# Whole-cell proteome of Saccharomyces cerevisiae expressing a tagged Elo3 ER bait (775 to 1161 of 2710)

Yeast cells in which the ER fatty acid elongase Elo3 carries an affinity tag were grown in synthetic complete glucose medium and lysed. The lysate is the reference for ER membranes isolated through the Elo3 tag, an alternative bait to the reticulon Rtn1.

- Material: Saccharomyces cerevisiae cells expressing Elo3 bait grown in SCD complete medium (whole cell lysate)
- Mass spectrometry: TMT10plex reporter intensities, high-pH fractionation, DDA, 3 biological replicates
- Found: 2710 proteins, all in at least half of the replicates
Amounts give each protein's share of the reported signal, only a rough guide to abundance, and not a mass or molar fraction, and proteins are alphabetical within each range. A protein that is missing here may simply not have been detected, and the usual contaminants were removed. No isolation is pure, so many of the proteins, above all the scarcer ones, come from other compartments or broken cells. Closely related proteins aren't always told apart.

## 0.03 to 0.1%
{"gene": "ADE1", "protein": "Phosphoribosylaminoimidazole-succinocarboxamide synthase"}
{"gene": "AHA1", "protein": "Hsp90 co-chaperone AHA1"}
{"gene": "ARF2", "protein": "ADP-ribosylation factor 2"}
{"gene": "ARG8", "protein": "Acetylornithine aminotransferase, mitochondrial"}
{"gene": "ARO10", "protein": "Transaminated amino acid decarboxylase"}
{"gene": "ARP5", "protein": "Actin-related protein 5"}
{"gene": "AYR1", "protein": "NADPH-dependent 1-acyldihydroxyacetone phosphate reductase"}
{"gene": "BLM10", "protein": "Proteasome activator BLM10"}
{"gene": "BNA3", "protein": "Probable kynurenine--oxoglutarate transaminase BNA3"}
{"gene": "BOI1", "protein": "BEM1-interacting protein 1"}
{"gene": "BOS1", "protein": "Protein transport protein BOS1"}
{"gene": "BRE1", "protein": "E3 ubiquitin-protein ligase BRE1"}
{"gene": "BRE5", "protein": "UBP3-associated protein BRE5"}
{"gene": "CCR4", "protein": "CCR4-Not complex 3'-5'-exoribonuclease subunit Ccr4"}
{"gene": "CDC10", "protein": "Cell division control protein 10"}
{"gene": "CHS5", "protein": "Chitin biosynthesis protein CHS5"}
{"gene": "CKA2", "protein": "Casein kinase II subunit alpha'"}
{"gene": "CSL4", "protein": "Exosome complex component CSL4"}
{"gene": "CWH41", "protein": "Mannosyl-oligosaccharide glucosidase"}
{"gene": "CYR1", "protein": "Adenylate cyclase"}
{"gene": "DCP1", "protein": "mRNA-decapping enzyme subunit 1"}
{"gene": "DCP2", "protein": "m7GpppN-mRNA hydrolase"}
{"gene": "DCS1", "protein": "m7GpppX diphosphatase"}
{"gene": "DIC1", "protein": "Mitochondrial dicarboxylate transporter"}
{"gene": "DOM34", "protein": "Protein DOM34"}
{"gene": "DUT1", "protein": "Deoxyuridine 5'-triphosphate nucleotidohydrolase"}
{"gene": "EAP1", "protein": "Protein EAP1"}
{"gene": "ECM29", "protein": "Proteasome component ECM29"}
{"gene": "ERG1", "protein": "Squalene epoxidase ERG1"}
{"gene": "FCY1", "protein": "Cytosine deaminase"}
{"gene": "FES1", "protein": "Hsp70 nucleotide exchange factor FES1"}
{"gene": "GAL11", "protein": "Mediator of RNA polymerase II transcription subunit 15"}
{"gene": "GCV3", "protein": "Glycine cleavage system H protein, mitochondrial"}
{"gene": "GFA1", "protein": "Glutamine--fructose-6-phosphate aminotransferase [isomerizing]"}
{"gene": "GPD1", "protein": "Glycerol-3-phosphate dehydrogenase [NAD(+)] 1"}
{"gene": "GPP2", "protein": "Glycerol-1-phosphate phosphohydrolase 2"}
{"gene": "GSY2", "protein": "Glycogen [starch] synthase isoform 2"}
{"gene": "HEM15", "protein": "Ferrochelatase, mitochondrial"}
{"gene": "HRI1", "protein": "Protein HRI1"}
{"gene": "HRP1", "protein": "Nuclear polyadenylated RNA-binding protein 4"}
{"gene": "IDI1", "protein": "Isopentenyl-diphosphate delta-isomerase"}
{"gene": "ILV6", "protein": "Acetolactate synthase small subunit, mitochondrial"}
{"gene": "IMP2'", "protein": "Sugar utilization regulatory protein IMP2"}
{"gene": "ISD11", "protein": "Protein ISD11"}
{"gene": "LAS17", "protein": "Proline-rich protein LAS17"}
{"gene": "LYS9", "protein": "Saccharopine dehydrogenase [NADP(+), L-glutamate-forming]"}
{"gene": "MAK16", "protein": "Protein MAK16"}
{"gene": "MCK1", "protein": "Protein kinase MCK1"}
{"gene": "MCM5", "protein": "Minichromosome maintenance protein 5"}
{"gene": "MCM6", "protein": "DNA replication licensing factor MCM6"}
{"gene": "MDM20", "protein": "N-terminal acetyltransferase B complex subunit MDM20"}
{"gene": "MDY2", "protein": "Ubiquitin-like protein MDY2"}
{"gene": "MGE1", "protein": "GrpE protein homolog, mitochondrial"}
{"gene": "MGM101", "protein": "Mitochondrial genome maintenance protein MGM101"}
{"gene": "MRN1", "protein": "RNA-binding protein MRN1"}
{"gene": "MSH6", "protein": "DNA mismatch repair protein MSH6"}
{"gene": "MSS51", "protein": "Protein MSS51, mitochondrial"}
{"gene": "MYO5", "protein": "Myosin-5"}
{"gene": "NFU1", "protein": "NifU-like protein, mitochondrial"}
{"gene": "NOP15", "protein": "Ribosome biogenesis protein 15"}
{"gene": "NPA3", "protein": "GPN-loop GTPase 1"}
{"gene": "NUP133", "protein": "Nucleoporin NUP133"}
{"gene": "NUP60", "protein": "Nucleoporin NUP60"}
{"gene": "PAL1", "protein": "Protein PAL1"}
{"gene": "PAN3", "protein": "PAN2-PAN3 deadenylation complex subunit PAN3"}
{"gene": "PDB1", "protein": "Pyruvate dehydrogenase E1 component subunit beta, mitochondrial"}
{"gene": "PDR5", "protein": "Pleiotropic ABC efflux transporter of multiple drugs"}
{"gene": "PLP2", "protein": "Phosducin-like protein 2"}
{"gene": "PRE5", "protein": "Proteasome subunit alpha type-6"}
{"gene": "PUS7", "protein": "Multisubstrate pseudouridine synthase 7"}
{"gene": "RAI1", "protein": "Decapping nuclease RAI1"}
{"gene": "RFC3", "protein": "Replication factor C subunit 3"}
{"gene": "RFS1", "protein": "Protein RFS1"}
{"gene": "RIX7", "protein": "Ribosome biogenesis ATPase RIX7"}
{"gene": "RNT1", "protein": "Ribonuclease 3"}
{"gene": "ROK1", "protein": "ATP-dependent RNA helicase ROK1"}
{"gene": "RPB3", "protein": "DNA-directed RNA polymerase II subunit RPB3"}
{"gene": "RPB5", "protein": "DNA-directed RNA polymerases I, II, and III subunit RPABC1"}
{"gene": "RPS7A", "protein": "Small ribosomal subunit protein eS7A"}
{"gene": "RRP3", "protein": "ATP-dependent rRNA helicase RRP3"}
{"gene": "RRP45", "protein": "Exosome complex component RRP45"}
{"gene": "RRP8", "protein": "25S rRNA (adenine(645)-N(1))-methyltransferase"}
{"gene": "RVS161", "protein": "Reduced viability upon starvation protein 161"}
{"gene": "SAM4", "protein": "Homocysteine S-methyltransferase 2"}
{"gene": "SER33", "protein": "D-3-phosphoglycerate dehydrogenase 2"}
{"gene": "SET2", "protein": "Histone-lysine N-methyltransferase, H3 lysine-36 specific"}
{"gene": "SGD1", "protein": "Suppressor of glycerol defect protein 1"}
{"gene": "SGV1", "protein": "Serine/threonine-protein kinase BUR1"}
{"gene": "SKT5", "protein": "Chitin synthase regulator SKT5"}
{"gene": "SMC4", "protein": "Structural maintenance of chromosomes protein 4"}
{"gene": "SMY2", "protein": "Protein SMY2"}
{"gene": "SPC110", "protein": "Spindle pole body component 110"}
{"gene": "SPC42", "protein": "Spindle pole body component SPC42"}
{"gene": "SRP101", "protein": "Signal recognition particle receptor subunit alpha homolog"}
{"gene": "SRP68", "protein": "Signal recognition particle subunit SRP68"}
{"gene": "SSF1", "protein": "Ribosome biogenesis protein SSF1"}
{"gene": "STE20", "protein": "Serine/threonine-protein kinase STE20"}
{"gene": "STT4", "protein": "Phosphatidylinositol 4-kinase STT4"}
{"gene": "SWI3", "protein": "SWI/SNF complex subunit SWI3"}
{"gene": "SXM1", "protein": "Importin beta SMX1"}
{"gene": "SYH1", "protein": "SMY2 homolog 2"}
{"gene": "TAN1", "protein": "tRNA acetyltransferase TAN1"}
{"gene": "TDA1", "protein": "Serine/threonine-protein kinase TDA1"}
{"gene": "THO2", "protein": "THO complex subunit 2"}
{"gene": "TOM40", "protein": "Mitochondrial import receptor subunit TOM40"}
{"gene": "TPA1", "protein": "Prolyl 3,4-dihydroxylase TPA1"}
{"gene": "TPD3", "protein": "Protein phosphatase PP2A regulatory subunit A"}
{"gene": "TRL1", "protein": "tRNA ligase"}
{"gene": "TRS23", "protein": "Trafficking protein particle complex subunit 23"}
{"gene": "TUM1", "protein": "Thiosulfate sulfurtransferase TUM1"}
{"gene": "UTP11", "protein": "U3 small nucleolar RNA-associated protein 11"}
{"gene": "UTP14", "protein": "U3 small nucleolar RNA-associated protein 14"}
{"gene": "UTP15", "protein": "U3 small nucleolar RNA-associated protein 15"}
{"gene": "UTP6", "protein": "U3 small nucleolar RNA-associated protein 6"}
{"gene": "VAC14", "protein": "Vacuole morphology and inheritance protein 14"}
{"gene": "VPS29", "protein": "Vacuolar protein sorting-associated protein 29"}
{"gene": "VPS4", "protein": "Vacuolar protein sorting-associated protein 4"}
{"gene": "YCK2", "protein": "Casein kinase I homolog 2"}
{"gene": "YCP4", "protein": "Flavoprotein-like protein YCP4"}
{"gene": "YGK1", "protein": "5'-deoxynucleotidase YGK1"}
{"gene": "YJR142W", "protein": "Uncharacterized protein YJR142W"}
{"gene": "YME1", "protein": "Mitochondrial inner membrane i-AAA protease supercomplex subunit YME1"}
{"gene": "YMR099C", "protein": "Glucose-6-phosphate 1-epimerase"}
{"gene": "ZTA1", "protein": "Probable quinone oxidoreductase"}

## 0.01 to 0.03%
{"gene": "AAH1", "protein": "Adenine deaminase"}
{"gene": "ACF2", "protein": "Glucan endo-1,3-beta-D-glucosidase 2"}
{"gene": "ACH1", "protein": "Acetyl-CoA hydrolase"}
{"gene": "ADE8", "protein": "Phosphoribosylglycinamide formyltransferase"}
{"gene": "ADH3", "protein": "Alcohol dehydrogenase 3, mitochondrial"}
{"gene": "AIM24", "protein": "Altered inheritance of mitochondria protein 24, mitochondrial"}
{"gene": "AIM41", "protein": "Altered inheritance of mitochondria protein 41, mitochondrial"}
{"gene": "AKL1", "protein": "Serine/threonine-protein kinase AKL1"}
{"gene": "AMS1", "protein": "Alpha-mannosidase"}
{"gene": "AOS1", "protein": "DNA damage tolerance protein RHC31"}
{"gene": "APE1", "protein": "Vacuolar aminopeptidase 1"}
{"gene": "APL2", "protein": "AP-1 complex subunit beta-1"}
{"gene": "APL4", "protein": "AP-1 complex subunit gamma-1"}
{"gene": "APM3", "protein": "AP-3 complex subunit mu"}
{"gene": "ARC18", "protein": "Actin-related protein 2/3 complex subunit 3"}
{"gene": "ARC19", "protein": "Actin-related protein 2/3 complex subunit 4"}
{"gene": "ARH1", "protein": "Probable NADPH:adrenodoxin oxidoreductase, mitochondrial"}
{"gene": "ARP3", "protein": "Actin-related protein 3"}
{"gene": "ARP8", "protein": "Actin-like protein ARP8"}
{"gene": "ATG27", "protein": "Autophagy-related protein 27"}
{"gene": "BCP1", "protein": "Protein BCP1"}
{"gene": "BFR2", "protein": "Protein BFR2"}
{"gene": "BIK1", "protein": "Nuclear fusion protein BIK1"}
{"gene": "BIO2", "protein": "Biotin synthase, mitochondrial"}
{"gene": "BRR2", "protein": "Pre-mRNA-splicing helicase BRR2"}
{"gene": "BUD14", "protein": "Bud site selection protein 14"}
{"gene": "BUD27", "protein": "Bud site selection protein 27"}
{"gene": "BUD3", "protein": "Bud site selection protein 3"}
{"gene": "BUD6", "protein": "Bud site selection protein 6"}
{"gene": "BZZ1", "protein": "Protein BZZ1"}
{"gene": "CBR1", "protein": "NADH-cytochrome b5 reductase 1"}
{"gene": "CCA1", "protein": "CCA tRNA nucleotidyltransferase, mitochondrial"}
{"gene": "CCP1", "protein": "Cytochrome c peroxidase, mitochondrial"}
{"gene": "CDC21", "protein": "Thymidylate synthase"}
{"gene": "CDC28", "protein": "Cyclin-dependent kinase 1"}
{"gene": "CDC31", "protein": "Cell division control protein 31"}
{"gene": "CIR2", "protein": "Probable electron transfer flavoprotein-ubiquinone oxidoreductase, mitochondrial"}
{"gene": "CKA1", "protein": "Casein kinase II subunit alpha"}
{"gene": "CMS1", "protein": "Protein CMS1"}
{"gene": "COG6", "protein": "Conserved oligomeric Golgi complex subunit 6"}
{"gene": "COG8", "protein": "Conserved oligomeric Golgi complex subunit 8"}
{"gene": "CTT1", "protein": "Catalase T"}
{"gene": "CYC8", "protein": "General transcriptional corepressor CYC8"}
{"gene": "CYK3", "protein": "Cytokinesis protein 3"}
{"gene": "DCS2", "protein": "Inactive diphosphatase DCS2"}
{"gene": "DIG1", "protein": "Down-regulator of invasive growth 1"}
{"gene": "DIP2", "protein": "U3 small nucleolar RNA-associated protein 12"}
{"gene": "DLD1", "protein": "D-lactate dehydrogenase [cytochrome] 1, mitochondrial"}
{"gene": "DNF2", "protein": "Phospholipid-transporting ATPase DNF2"}
{"gene": "DNF3", "protein": "Probable phospholipid-transporting ATPase DNF3"}
{"gene": "DOA1", "protein": "Protein DOA1"}
{"gene": "DSD1", "protein": "D-serine dehydratase"}
{"gene": "DSK2", "protein": "Ubiquitin domain-containing protein DSK2"}
{"gene": "EFM4", "protein": "Protein-lysine N-methyltransferase EFM4"}
{"gene": "EMG1", "protein": "Ribosomal RNA small subunit methyltransferase NEP1"}
{"gene": "ENT1", "protein": "Epsin-1"}
{"gene": "ENT2", "protein": "Epsin-2"}
{"gene": "ERB1", "protein": "Ribosome biogenesis protein ERB1"}
{"gene": "ESF1", "protein": "Pre-rRNA-processing protein ESF1"}
{"gene": "EXO84", "protein": "Exocyst complex component EXO84"}
{"gene": "FAR8", "protein": "Factor arrest protein 8"}
{"gene": "FSF1", "protein": "Sideroflexin FSF1"}
{"gene": "FSH1", "protein": "Family of serine hydrolases 1"}
{"gene": "FUN30", "protein": "ATP-dependent helicase FUN30"}
{"gene": "GAR1", "protein": "H/ACA ribonucleoprotein complex subunit GAR1"}
{"gene": "GCD1", "protein": "Translation initiation factor eIF2B subunit gamma"}
{"gene": "GCN3", "protein": "Translation initiation factor eIF2B subunit alpha"}
{"gene": "GNP1", "protein": "High-affinity glutamine permease"}
{"gene": "GRX1", "protein": "Glutaredoxin-1"}
{"gene": "HAS1", "protein": "ATP-dependent RNA helicase HAS1"}
{"gene": "HAT2", "protein": "Histone acetyltransferase type B subunit 2"}
{"gene": "HCA4", "protein": "ATP-dependent RNA helicase HCA4"}
{"gene": "HEK2", "protein": "Heterogeneous nuclear rnp K-like protein 2"}
{"gene": "HEM13", "protein": "Oxygen-dependent coproporphyrinogen-III oxidase"}
{"gene": "HHF1", "protein": "Histone H4"}
{"gene": "HIS5", "protein": "Histidinol-phosphate aminotransferase"}
{"gene": "HRK1", "protein": "Serine/threonine-protein kinase HRK1"}
{"gene": "HTZ1", "protein": "Histone H2A.Z"}
{"gene": "IDH2", "protein": "Isocitrate dehydrogenase [NAD] subunit 2, mitochondrial"}
{"gene": "IPI3", "protein": "Pre-rRNA-processing protein IPI3"}
{"gene": "IRR1", "protein": "Cohesin subunit SCC3"}
{"gene": "ISN1", "protein": "IMP-specific 5'-nucleotidase 1"}
{"gene": "ISW2", "protein": "ISWI chromatin-remodeling complex ATPase ISW2"}
{"gene": "KCS1", "protein": "Inositol hexakisphosphate kinase 1"}
{"gene": "KEL3", "protein": "Kelch repeat-containing protein 3"}
{"gene": "KES1", "protein": "Oxysterol-binding protein homolog 4"}
{"gene": "KGD2", "protein": "Dihydrolipoyllysine-residue succinyltransferase component of 2-oxoglutarate dehydrogenase complex, mitochondrial"}
{"gene": "KIN2", "protein": "Serine/threonine-protein kinase KIN2"}
{"gene": "KRE5", "protein": "Killer toxin-resistance protein 5"}
{"gene": "KRR1", "protein": "KRR1 small subunit processome component"}
{"gene": "LAP3", "protein": "Cysteine proteinase 1, mitochondrial"}
{"gene": "LEU9", "protein": "2-isopropylmalate synthase 2, mitochondrial"}
{"gene": "LSM2", "protein": "LSM complex subunit LSM2"}
{"gene": "LTE1", "protein": "Guanine nucleotide exchange factor LTE1"}
{"gene": "LTV1", "protein": "Protein LTV1"}
{"gene": "LYS21", "protein": "Homocitrate synthase, mitochondrial"}
{"gene": "MAD1", "protein": "Spindle assembly checkpoint component MAD1"}
{"gene": "MAK11", "protein": "Protein MAK11"}
{"gene": "MAS2", "protein": "Mitochondrial-processing peptidase subunit alpha"}
{"gene": "MCA1", "protein": "Metacaspase-1"}
{"gene": "MCM2", "protein": "DNA replication licensing factor MCM2"}
{"gene": "MCM3", "protein": "DNA replication licensing factor MCM3"}
{"gene": "MDG1", "protein": "Signal transduction protein MDG1"}
{"gene": "MDH2", "protein": "Malate dehydrogenase, cytoplasmic"}
{"gene": "MDL2", "protein": "ATP-dependent permease MDL2, mitochondrial"}
{"gene": "MEX67", "protein": "mRNA export factor MEX67"}
{"gene": "MNP1", "protein": "Large ribosomal subunit protein bL12m"}
{"gene": "MRP7", "protein": "Large ribosomal subunit protein bL27m"}
{"gene": "MRPL20", "protein": "Large ribosomal subunit protein mL58"}
{"gene": "MRPS17", "protein": "Small ribosomal subunit protein uS17m"}
{"gene": "MSC1", "protein": "Meiotic sister chromatid recombination protein 1"}
{"gene": "NAB2", "protein": "Nuclear polyadenylated RNA-binding protein NAB2"}
{"gene": "NAB6", "protein": "RNA-binding protein NAB6"}
{"gene": "NAN1", "protein": "NET1-associated nuclear protein 1"}
{"gene": "NAP1", "protein": "Nucleosome assembly protein"}
{"gene": "NAR1", "protein": "Cytosolic Fe-S cluster assembly factor NAR1"}
{"gene": "NBA1", "protein": "Protein NBA1"}
{"gene": "NEO1", "protein": "Phospholipid-transporting ATPase NEO1"}
{"gene": "NIF3", "protein": "NGG1-interacting factor 3"}
{"gene": "NMA1", "protein": "Nicotinamide/nicotinic acid mononucleotide adenylyltransferase 1"}
{"gene": "NMD5", "protein": "Nonsense-mediated mRNA decay protein 5"}
{"gene": "NOC3", "protein": "Nucleolar complex-associated protein 3"}
{"gene": "NPC2", "protein": "Phosphatidylglycerol/phosphatidylinositol transfer protein"}
{"gene": "NQM1", "protein": "Transaldolase NQM1"}
{"gene": "NSA1", "protein": "Ribosome biogenesis protein NSA1"}
{"gene": "NTF2", "protein": "Nuclear transport factor 2"}
{"gene": "NUP159", "protein": "Nucleoporin NUP159"}
{"gene": "NUP170", "protein": "Nucleoporin NUP170"}
{"gene": "NUP188", "protein": "Nucleoporin NUP188"}
{"gene": "OM45", "protein": "Mitochondrial outer membrane protein OM45"}
{"gene": "PAC10", "protein": "Prefoldin subunit 3"}
{"gene": "PAM16", "protein": "Mitochondrial import inner membrane translocase subunit TIM16"}
{"gene": "PAN5", "protein": "2-dehydropantoate 2-reductase"}
{"gene": "PBP1", "protein": "PAB1-binding protein 1"}
{"gene": "PCM1", "protein": "Phosphoacetylglucosamine mutase"}
{"gene": "PCS60", "protein": "Oxalate--CoA ligase"}
{"gene": "PCT1", "protein": "Choline-phosphate cytidylyltransferase"}
{"gene": "PEP4", "protein": "Saccharopepsin"}
{"gene": "PET10", "protein": "Protein PET10"}
{"gene": "PHB1", "protein": "Prohibitin-1"}
{"gene": "PHO81", "protein": "Phosphate system positive regulatory protein PHO81"}
{"gene": "PKC1", "protein": "Protein kinase C-like 1"}
{"gene": "PMR1", "protein": "Calcium-transporting ATPase 1"}
{"gene": "PMU1", "protein": "Probable phosphoglycerate mutase PMU1"}
{"gene": "POF1", "protein": "Nicotinamide mononucleotide adenylyltransferase"}
{"gene": "POL1", "protein": "DNA polymerase alpha catalytic subunit A"}
{"gene": "PRE10", "protein": "Probable proteasome subunit alpha type-7"}
{"gene": "PRE3", "protein": "Proteasome subunit beta type-1"}
{"gene": "PSK1", "protein": "Serine/threonine-protein kinase PSK1"}
{"gene": "PTC5", "protein": "[Pyruvate dehydrogenase [acetyl-transferring]]-phosphatase 1, mitochondrial"}
{"gene": "PTK2", "protein": "Serine/threonine-protein kinase PTK2/STK2"}
{"gene": "PWP2", "protein": "Periodic tryptophan protein 2"}
{"gene": "PXR1", "protein": "Protein PXR1"}
{"gene": "PYK2", "protein": "Pyruvate kinase 2"}
{"gene": "RAD3", "protein": "General transcription and DNA repair factor IIH helicase subunit XPD/RAD3"}
{"gene": "RCK2", "protein": "Serine/threonine-protein kinase RCK2"}
{"gene": "RCL1", "protein": "rRNA processing protein RCL1"}
{"gene": "REE1", "protein": "Regulation of enolase protein 1"}
{"gene": "RET2", "protein": "Coatomer subunit delta"}
{"gene": "RFC2", "protein": "Replication factor C subunit 2"}
{"gene": "RGD2", "protein": "Rho-GTPase-activating protein RGD2"}
{"gene": "RIO2", "protein": "Serine/threonine-protein kinase RIO2"}
{"gene": "RKI1", "protein": "Ribose-5-phosphate isomerase"}
{"gene": "RPC37", "protein": "DNA-directed RNA polymerase III subunit RPC5"}
{"gene": "RPL15A", "protein": "Large ribosomal subunit protein eL15A"}
{"gene": "RPL24A", "protein": "Large ribosomal subunit protein eL24A"}
{"gene": "RPL27A", "protein": "Large ribosomal subunit protein eL27A"}
{"gene": "RPL42A", "protein": "Large ribosomal subunit protein eL42A"}
{"gene": "RPL6A", "protein": "Large ribosomal subunit protein eL6A"}
{"gene": "RPN10", "protein": "26S proteasome regulatory subunit RPN10"}
{"gene": "RPN13", "protein": "26S proteasome regulatory subunit RPN13"}
{"gene": "RPN3", "protein": "26S proteasome regulatory subunit RPN3"}
{"gene": "RPN6", "protein": "26S proteasome regulatory subunit RPN6"}
{"gene": "RPP2B", "protein": "Large ribosomal subunit protein P2B"}
{"gene": "RPS29A", "protein": "Small ribosomal subunit protein uS14A"}
{"gene": "RPS29B", "protein": "Small ribosomal subunit protein uS14B"}
{"gene": "RRB1", "protein": "Ribosome assembly protein RRB1"}
{"gene": "RRP1", "protein": "Ribosomal RNA-processing protein 1"}
{"gene": "RRP17", "protein": "Ribosomal RNA-processing protein 17"}
{"gene": "RRP43", "protein": "Exosome complex component RRP43"}
{"gene": "RSC3", "protein": "Chromatin structure-remodeling complex protein RSC3"}
{"gene": "RSC6", "protein": "Chromatin structure-remodeling complex protein RSC6"}
{"gene": "RSM23", "protein": "Small ribosomal subunit protein mS29"}
{"gene": "RSM7", "protein": "Small ribosomal subunit protein uS7m"}
{"gene": "RSR1", "protein": "Ras-related protein RSR1"}
{"gene": "RTT10", "protein": "tRNA (34-2'-O)-methyltransferase regulator RTT10"}
{"gene": "RXT3", "protein": "Transcriptional regulatory protein RXT3"}
{"gene": "SCW10", "protein": "Probable family 17 glucosidase SCW10"}
{"gene": "SCY1", "protein": "Protein kinase-like protein SCY1"}
{"gene": "SDH2", "protein": "Succinate dehydrogenase [ubiquinone] iron-sulfur subunit, mitochondrial"}
{"gene": "SEC1", "protein": "Protein transport protein SEC1"}
{"gene": "SEC18", "protein": "Vesicular-fusion protein SEC18"}
{"gene": "SEC2", "protein": "Rab guanine nucleotide exchange factor SEC2"}
{"gene": "SEC28", "protein": "Coatomer subunit epsilon"}
{"gene": "SEC5", "protein": "Exocyst complex component SEC5"}
{"gene": "SEN1", "protein": "Helicase SEN1"}
{"gene": "SFB2", "protein": "SED5-binding protein 2"}
{"gene": "SHB17", "protein": "Sedoheptulose 1,7-bisphosphatase"}
{"gene": "SIN3", "protein": "Transcriptional regulatory protein SIN3"}
{"gene": "SIS1", "protein": "Protein SIS1"}
{"gene": "SKI3", "protein": "Superkiller protein 3"}
{"gene": "SMT3", "protein": "Ubiquitin-like protein SMT3"}
{"gene": "SNQ2", "protein": "Protein SNQ2"}
{"gene": "SPB1", "protein": "27S pre-rRNA (guanosine(2922)-2'-O)-methyltransferase"}
{"gene": "SPB4", "protein": "ATP-dependent rRNA helicase SPB4"}
{"gene": "SPE2", "protein": "S-adenosylmethionine decarboxylase proenzyme"}
{"gene": "SRP21", "protein": "Signal recognition particle subunit SRP21"}
{"gene": "SSP120", "protein": "Protein SSP120"}
{"gene": "STE12", "protein": "Protein STE12"}
{"gene": "STE23", "protein": "A-factor-processing enzyme"}
{"gene": "STU2", "protein": "Protein STU2"}
{"gene": "SUA7", "protein": "Transcription initiation factor IIB"}
{"gene": "SUB1", "protein": "RNA polymerase II transcriptional coactivator SUB1"}
{"gene": "SUI2", "protein": "Eukaryotic translation initiation factor 2 subunit alpha"}
{"gene": "SUM1", "protein": "Suppressor of mar1-1 protein"}
{"gene": "TAO3", "protein": "Cell morphogenesis protein PAG1"}
{"gene": "TDH3", "protein": "Glyceraldehyde-3-phosphate dehydrogenase 3"}
{"gene": "TFG2", "protein": "Transcription initiation factor IIF subunit beta"}
{"gene": "TIF11", "protein": "Eukaryotic translation initiation factor 1A"}
{"gene": "TIF34", "protein": "Eukaryotic translation initiation factor 3 subunit I"}
{"gene": "TIF6", "protein": "Eukaryotic translation initiation factor 6"}
{"gene": "TIM50", "protein": "Mitochondrial import inner membrane translocase subunit TIM50"}
{"gene": "TIM9", "protein": "Mitochondrial import inner membrane translocase subunit TIM9"}
{"gene": "TMA108", "protein": "Protein TMA108"}
{"gene": "TMA17", "protein": "Translation machinery-associated protein 17"}
{"gene": "TOA1", "protein": "Transcription initiation factor IIA large subunit"}
{"gene": "TOM5", "protein": "Mitochondrial import receptor subunit TOM5"}
{"gene": "TOM71", "protein": "Protein TOM71"}
{"gene": "TPK1", "protein": "cAMP-dependent protein kinase type 1"}
{"gene": "TPM2", "protein": "Tropomyosin-2"}
{"gene": "TRM11", "protein": "tRNA (guanine(10)-N(2))-methyltransferase"}
{"gene": "TRM5", "protein": "tRNA (guanine(37)-N(1))-methyltransferase"}
{"gene": "TRM9", "protein": "tRNA (carboxymethyluridine(34)-5-O)-methyltransferase"}
{"gene": "TRX1", "protein": "Thioredoxin-1"}
{"gene": "TRX2", "protein": "Thioredoxin-2"}
{"gene": "UBC1", "protein": "Ubiquitin-conjugating enzyme E2 1"}
{"gene": "UBP1", "protein": "Ubiquitin carboxyl-terminal hydrolase 1"}
{"gene": "UBP12", "protein": "Ubiquitin carboxyl-terminal hydrolase 12"}
{"gene": "UBP15", "protein": "Ubiquitin carboxyl-terminal hydrolase 15"}
{"gene": "UBX5", "protein": "UBX domain-containing protein 5"}
{"gene": "UFD2", "protein": "E4 ubiquitin-protein ligase UFD2"}
{"gene": "UGA2", "protein": "Succinate-semialdehyde dehydrogenase [NADP(+)]"}
{"gene": "UNG1", "protein": "Uracil-DNA glycosylase"}
{"gene": "UTP18", "protein": "U3 small nucleolar RNA-associated protein 18"}
{"gene": "UTP9", "protein": "U3 small nucleolar RNA-associated protein 9"}
{"gene": "VAC8", "protein": "Vacuolar protein 8"}
{"gene": "VID27", "protein": "Vacuolar import and degradation protein 27"}
{"gene": "VID30", "protein": "GID complex subunit 1"}
{"gene": "VMA6", "protein": "V-type proton ATPase subunit d"}
{"gene": "VPS45", "protein": "Vacuolar protein sorting-associated protein 45"}
{"gene": "XKS1", "protein": "Xylulose kinase"}
{"gene": "YCR016W", "protein": "Uncharacterized protein YCR016W"}
{"gene": "YFR006W", "protein": "Uncharacterized peptidase YFR006W"}
{"gene": "YGR250C", "protein": "Uncharacterized RNA-binding protein YGR250C"}
{"gene": "YHR127W", "protein": "Uncharacterized protein YHR127W"}
{"gene": "YKL069W", "protein": "Free methionine-R-sulfoxide reductase"}
{"gene": "YKR018C", "protein": "IML2-like protein YKR018C"}
{"gene": "YLR126C", "protein": "Putative glutamine amidotransferase YLR126C"}
{"gene": "YML6", "protein": "Large ribosomal subunit protein uL4m"}
{"gene": "YMR090W", "protein": "UPF0659 protein YMR090W"}
{"gene": "YNK1", "protein": "Nucleoside diphosphate kinase"}
{"gene": "YPT52", "protein": "GTP-binding protein YPT52"}
{"gene": "ZPS1", "protein": "Protein ZPS1"}